## Oosp2 (Oocyte-secreted protein 2) in Mus musculus [Q4FZG8]

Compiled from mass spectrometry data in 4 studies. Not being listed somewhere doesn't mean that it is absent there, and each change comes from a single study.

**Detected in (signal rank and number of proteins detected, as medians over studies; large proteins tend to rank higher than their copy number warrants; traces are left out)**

full-grown oocytes: no. 1200 of 3400 (1 study)
oocytes: no. 2100 of 3800 (2 studies, 1900 to 2200)

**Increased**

postnatal day 15 vs day 10 — oocytes isolated from mouse ovaries — quantified only in P15 (n=6)

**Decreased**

blastocyst vs full-grown oocyte — blastocysts from C57BL/6J female x PWK/PhJ male mice, cultured in vitro from 8-cell embryos vs full-grown oocytes of C57BL/6J female mice — quantified only in Full-grown oocyte (n=2)